== Xenopus tropicalis nudc (Nuclear migration protein nudC) ==

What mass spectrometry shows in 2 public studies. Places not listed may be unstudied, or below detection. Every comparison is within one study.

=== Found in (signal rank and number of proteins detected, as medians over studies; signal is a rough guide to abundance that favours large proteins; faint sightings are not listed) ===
toe tip with claw  no. 290 of 2100 (1 study)
toe tip  no. 590 of 2300 (1 study)
embryo  no. 660 of 1900 (1 study)

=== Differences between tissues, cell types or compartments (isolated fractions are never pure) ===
Xenopus tropicalis | clawless outer toe tips vs back skin | 11-fold higher (n=3)
Xenopus tropicalis | clawed inner toe tips vs back skin | 22-fold higher (n=3)